**TMEM126A, Transmembrane protein 126A in Bos taurus**

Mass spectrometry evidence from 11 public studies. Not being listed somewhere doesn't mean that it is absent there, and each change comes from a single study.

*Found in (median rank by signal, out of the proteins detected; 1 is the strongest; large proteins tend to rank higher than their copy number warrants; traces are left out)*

* embryo | #700 of 1700 (1 study)
* 8-12 cell embryo | #680 of 1600 (1 study)
* 4-6 cell embryo | #900 of 1600 (1 study)
* sperm | #950 of 1700 (3 studies, 750 to 1100)
* kidney | #1700 of 5200 (1 study)
* granulosa cells | #1900 of 4100 (1 study)
* blastocyst | #1600 of 2300 (1 study)
* testis | #2800 of 4400 (1 study)

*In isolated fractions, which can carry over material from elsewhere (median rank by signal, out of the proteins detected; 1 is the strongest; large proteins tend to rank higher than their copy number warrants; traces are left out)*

* heart, mitochondria | #190 of 3500 (1 study)

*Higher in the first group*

* conventional differentiation medium vs undifferentiated myoblasts in myoblast medium — primary bovine myoblast lines derived from skeletal muscle and expanded in culture — 1.6-fold (n=2)